== Complex I assembly factor TIMMDC1, mitochondrial (Timmdc1) in Mus musculus [Q8BUY5] ==

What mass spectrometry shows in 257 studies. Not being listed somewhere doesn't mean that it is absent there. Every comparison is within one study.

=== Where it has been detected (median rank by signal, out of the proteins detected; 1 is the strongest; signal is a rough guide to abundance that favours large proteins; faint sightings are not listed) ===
- cancer-associated fibroblasts  rank 640 of 5500 (1 study)
- right ventricle  rank 980 of 4800 (4 studies, 680 to 1900)
- left ventricle  rank 1000 of 4700 (6 studies, 740 to 2200)
- cardiomyocytes  rank 780 of 1800 (3 studies, 630 to 2400)
- MIN6 cells  rank 1800 of 8300 (1 study)
- adipose tissue  rank 1800 of 6500 (1 study)
- NSC-34 cells  rank 1800 of 6300 (1 study)
- primary neurons  rank 2200 of 9200 (1 study)
- heart  rank 1500 of 4100 (27 studies, middle half 1300 to 1700)
- skeletal muscle fibers  rank 1000 of 1800 (1 study)
- left atrium  rank 1800 of 5300 (2 studies, 1300 to 2300)
- right atrium  rank 1900 of 5500 (2 studies, 1300 to 2400)
- full-grown oocytes  rank 1700 of 4200 (1 study)
- mini-oocytes  rank 2000 of 6000 (1 study)
- brown adipose tissue  rank 1800 of 4700 (7 studies, 1300 to 2700)
- heart left ventricle  rank 1700 of 4200 (5 studies, 900 to 2100)
- soleus muscle  rank 2000 of 4900 (4 studies, 1800 to 2800)
- heart infarct border zone  rank 1600 of 2900 (1 study)
- gastrocnemius muscle  rank 2000 of 4700 (2 studies, 1800 to 2200)
- diaphragm  rank 2300 of 6100 (1 study)
- hepatoma cells  rank 2700 of 8600 (1 study)
- hepatocytes  rank 2600 of 7100 (2 studies, 2000 to 3200)
- C2C12 myotubes  rank 2300 of 5300 (2 studies, 2100 to 2500)
- kidney tubules  rank 2500 of 6100 (2 studies, 2100 to 2900)
- intestinal epithelial cells  rank 2700 of 7300 (1 study)
- immortalized bone marrow-derived macrophages  rank 2600 of 6300 (1 study)
- Neuro-2a cells  rank 2800 of 7200 (2 studies, 2800 to 2900)
- naive CD4+ T cells  rank 2300 of 4200 (2 studies, 2200 to 2400)
- C2C12 cells  rank 2800 of 6100 (2 studies, 720 to 4800)
- activated CD4+ T cells  rank 2500 of 4600 (2 studies, 2000 to 3100)
- N9 microglia  rank 2900 of 6300 (1 study)
- oocytes  rank 2300 of 3700 (3 studies, 2100 to 2400)
- cortex  rank 3100 of 6700 (1 study)
- stomach  rank 3300 of 7400 (2 studies, 3000 to 3500)
- kidney  rank 2900 of 6000 (13 studies, middle half 2700 to 3300)
- liver  rank 2900 of 5700 (45 studies, middle half 2600 to 3300)
- late 2-cell embryo  rank 2800 of 5200 (2 studies)
- small intestine epithelium  rank 2700 of 4900 (1 study)
- RAW264.7 cells  rank 3200 of 6200 (1 study)
- osteoclasts  rank 2400 of 3500 (1 study)
- dorsal root ganglion  rank 3800 of 8800 (2 studies, 3600 to 4000)
- glomerulus  rank 3500 of 7200 (2 studies, 2700 to 4200)
- cortical astrocytes  rank 3300 of 6500 (1 study)
- intestinal organoids  rank 3000 of 5300 (2 studies, 2700 to 3300)
- large intestine  rank 3500 of 7300 (1 study)
- MII oocytes  rank 3000 of 5200 (2 studies, 2800 to 3300)
- skeletal muscle  rank 2600 of 3800 (5 studies, 1400 to 3700)
- reprogrammed hepatocytes  rank 2600 of 3800 (1 study)
- hematopoietic progenitor cells  rank 3400 of 6600 (1 study)
- hippocampus  rank 3200 of 5800 (11 studies, middle half 2700 to 4100)
- late 1-cell embryo  rank 3100 of 5200 (2 studies, 3000 to 3200)
- MH22a cells  rank 3400 of 6300 (1 study)
- colon epithelial cells  rank 3300 of 5800 (4 studies, 2500 to 4400)
- retina  rank 3700 of 7300 (3 studies, 3600 to 3900)
- embryonic stem cells  rank 3500 of 6400 (7 studies, 1300 to 4600)
- brain endothelial cells  rank 3500 of 6400 (2 studies, 3000 to 4000)
- gastric epithelial cells  rank 2900 of 4400 (1 study)
- cerebellum  rank 3700 of 6900 (3 studies, 3200 to 4000)
- spermatocytes  rank 3800 of 7000 (1 study)
- pancreatic islets  rank 4200 of 8500 (2 studies, 4000 to 4300)
- colon epithelium (Mus musculus with Citrobacter rodentium)  rank 3600 of 6300 (1 study)
- bEnd.3 cells  rank 3300 of 5300 (2 studies, 2900 to 3800)
- visceral adipose tissue  rank 4300 of 8700 (1 study)
- gonadal adipose tissue  rank 3800 of 6400 (1 study)
- spinal cord stem cell cultures  rank 4100 of 7700 (1 study)
- glomeruli  rank 4700 of 9700 (1 study)
- NIH-3T3 cells  rank 3900 of 6800 (1 study)
- thalamus  rank 4500 of 8800 (1 study)
- colon  rank 4600 of 9400 (2 studies, 4500 to 4700)
- round spermatids  rank 4000 of 7000 (1 study)
- CD8+ T cells  rank 4000 of 7000 (8 studies, middle half 3800 to 4500)
- BV-2 cells  rank 3800 of 6200 (3 studies, 2700 to 4600)
- subcutaneous adipose tissue  rank 4500 of 8700 (1 study)
- cortical neurons  rank 3900 of 6500 (4 studies, 2800 to 5800)
- MEF cells  rank 3500 of 5100 (1 study)
- lung adenocarcinoma cells  rank 3700 of 5500 (1 study)
- brain  rank 4000 of 6600 (13 studies, middle half 3700 to 4200)
- microglia  rank 4300 of 7400 (3 studies, 3100 to 4400)
- hypothalamus  rank 4300 of 7100 (3 studies, 4300 to 4800)
- prefrontal cortex  rank 4100 of 6400 (1 study)
- J774A.1 cells  rank 4000 of 5900 (1 study)
- Ba/F3 cells  rank 3900 of 5700 (1 study)
- subcutaneous white adipose tissue  rank 4100 of 6100 (1 study)
- cytotoxic T cells  rank 4300 of 6800 (2 studies, 4200 to 4400)
- fibroblasts  rank 4700 of 7900 (1 study)
- striatum  rank 4700 of 7800 (3 studies, 4000 to 5500)
- IMG microglial cells  rank 4600 of 7300 (1 study)
- cardiac outflow tract  rank 4300 of 6200 (1 study)
- ovary  rank 4500 of 6900 (2 studies, 3900 to 5100)
- embryonic fibroblasts  rank 4600 of 6900 (7 studies, 3700 to 5500)
- cerebral cortex  rank 4600 of 6800 (3 studies, 4500 to 5000)
- hippocampal neurons  rank 5000 of 8000 (1 study)
- peritoneal macrophages  rank 4600 of 6800 (1 study)
- bone marrow  rank 4900 of 7600 (2 studies, 4300 to 5500)
- thoracic aorta  rank 5000 of 7900 (1 study)
- CD4+ T cells  rank 4900 of 7400 (3 studies, 4800 to 4900)
- Th2 cells  rank 4800 of 7200 (2 studies, 4700 to 5000)
- spinal cord macrophages  rank 5200 of 8400 (1 study)
- lung  rank 5400 of 8200 (2 studies, 4000 to 6700)
- Hepa 1-6 cells  rank 5300 of 7800 (1 study)
- spleen  rank 5700 of 8600 (3 studies, 5600 to 5900)
- testis  rank 5800 of 8400 (3 studies, 4600 to 7400)

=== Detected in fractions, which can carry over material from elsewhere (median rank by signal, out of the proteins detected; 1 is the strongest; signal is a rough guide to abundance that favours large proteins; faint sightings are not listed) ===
- heart, mitochondria  rank 490 of 3000 (1 study)
- brown adipocytes, mitochondria  rank 630 of 3200 (1 study)
- heart, membranes  rank 870 of 3800 (2 studies, 700 to 1000)

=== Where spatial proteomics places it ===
- mitochondrion  liver, E14TG2a cells

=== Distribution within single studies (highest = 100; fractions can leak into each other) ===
- heart 100, stomach 38, large intestine 30, liver 30, down to lung 13
- fractions of 4T1 cells: blebbisomes 100, motile vesicles 49, 2800 g pellet 39, large extracellular vesicles 6

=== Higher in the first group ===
- LPS + IL-4 stimulation vs naive — primary B cells from mouse lymph nodes, activated in culture — 2.4-fold (n=3)
- activated vs naive — primary B cells from mouse lymph nodes — 1.7-fold (n=3)
- LPS and IL-4 (24 h) vs naive — CD19+ B cells sorted from lymph nodes of adult C57BL/6 mice — 1.6-fold (n=3)
- anti-IgM + anti-CD40 (40 h) vs naive — B cells purified from lymph nodes of adult C57BL/6 mice — 1.7-fold (n=3)
- Compound 27 Elovl1 inhibitor (7 days) vs vehicle — membrane fraction of bone marrow cells from INR leukemic mice co-cultured with bone marrow endothelial cells — 1.6-fold (n=3)
- 4 weeks vs 1 week of age — brain of C57BL/6J mice — 1.7-fold (n=9)
- cold (6 °C) for 7 days vs thermoneutrality (30 °C) — crude mitochondrial fraction from brown adipose tissue of adult mice — 1.6-fold (n=3)
- CD3/CD28 activation for 24 h vs non-stimulated, empty vector — primary CD4+ T cells from mice transduced with an empty vector — 2.1-fold (n=4)
- CD3/CD28 activation for 48 h vs non-stimulated, empty vector — primary CD4+ T cells from mice transduced with an empty vector — 2.3-fold (n=4)
- day 3 vs day 0 of reprogramming, CYLD-deficient — mouse embryonic fibroblasts and early iPSC colonies during reprogramming with Yamanaka factors — 1.8-fold (n=3)
- COX10 knockout vs wild type — gastrocnemius muscle of adult male mice — 4.4-fold (n=3)
- Ssbp1 knockout vs control — ultrapure mitochondria isolated from hearts of 11-week-old mice — 1.8-fold (n=5)
- Polrmt knockout vs control — Percoll-purified mitochondria from hearts of mice — 1.7-fold (n=9)
- Mterf4 knockout vs control — Percoll-purified mitochondria from hearts of mice — 1.7-fold (n=4)
- cardiomyocyte Rhot1/2 knockout vs control, at 4 weeks of age — left ventricular heart tissue of mice with cardiomyocyte-selective Rhot1/2 deletion or controls — 1.3-fold (n=6)
- CMTR1 conditional knockout (Emx1-Cre) vs wild type — hippocampus of 10-week-old male mice — 1.6-fold (n=4)
- 4 weeks vs 1 week of age — kidney of C57BL/6J mice — 2.5-fold (n=10)
- IMT vs vehicle, both on a chow diet — ultrapure mitochondria isolated from liver of adult male C57BL/6N mice on a chow diet — 1.8-fold (n=3)
- IMT vs vehicle, both on a high-fat diet — ultrapure mitochondria isolated from liver of adult male C57BL/6N mice on a high-fat diet — 1.9-fold (n=3)
- liver-specific Lonp1 knockout vs wild type — liver of mice — 1.9-fold (n=3)
- cold (5 °C) vs thermoneutral (30 °C), 3 weeks — subcutaneous white adipose tissue of male C57BL/6J mice — 3.2-fold (n=5)

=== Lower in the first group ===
- Usp30 knockout vs wild type, IL-2 maintained — in vitro activated cytotoxic T lymphocytes from mouse, maintained in IL-2 — 5.1-fold (n=4)
- Usp30 knockout vs wild type, both restimulated with anti-CD3 for 4.5 h — in vitro activated cytotoxic T lymphocytes from mouse, maintained in IL-2 — 5.2-fold (n=4)
- Usp30 knockout vs wild type, both restimulated with anti-CD3 for 4.5 h plus cycloheximide — in vitro activated cytotoxic T lymphocytes from mouse, maintained in IL-2 — 12-fold (n=4)
- serum/LIF steady state vs 2iL ground state — mouse E14Tg2a embryonic stem cells — quantified only in 2iL ground state (n=3)
- heterozygous Chchd10 mutant knock-in vs wild type — heart tissue of mice — 2.2-fold (n=4)
- AAV wild-type Rbm20 vs PBS, in wild-type mice — hearts of mice — 1.5-fold (n=4)
- Rbm20-R636Q homozygous (DCM) vs wild type, both given PBS — hearts of mice — 1.4-fold (n=4)
- Rbm20 P635L knock-in vs wild type — NP-40 soluble fraction of left ventricles of 14-17 week old mice — 2.1-fold (n=6)
- Rbm20 R636Q knock-in vs wild type — NP-40 soluble fraction of left ventricles of 14-17 week old mice — 2.5-fold (n=6)
- osmotic stress (sucrose 450 mosm/L, 24 h) vs control medium, both mock transfected — mouse embryonic fibroblast (MEF) cells — 1.6-fold (n=5)
- Pkp2 conditional knockout vs control — right ventricle of mice — 1.8-fold (n=5)
- chronic hypoxia vs standard chow diet (normoxia) — right ventricle of adult mice — 1.5-fold (n=4)

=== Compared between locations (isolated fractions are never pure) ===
- MoVes vs small EVs — extracellular vesicles from mouse 4T1 breast cancer cells — quantified only in MoVes (n=3)
- MoVes vs large EVs — extracellular vesicles from mouse 4T1 breast cancer cells — 7.4-fold higher (n=3)
- cerebellum vs hippocampus, males — Mus musculus synaptic membranes — 1.8-fold lower (n=4)
- kidney vs brain — Mus musculus — 1.6-fold higher (n=2)
- liver vs brain — Mus musculus — 1.5-fold higher (n=2)
- lung vs kidney — Mus musculus — quantified only in kidney (n=3)
- right atrium vs right ventricle — heart tissue of mice — 1.6-fold lower (n=3)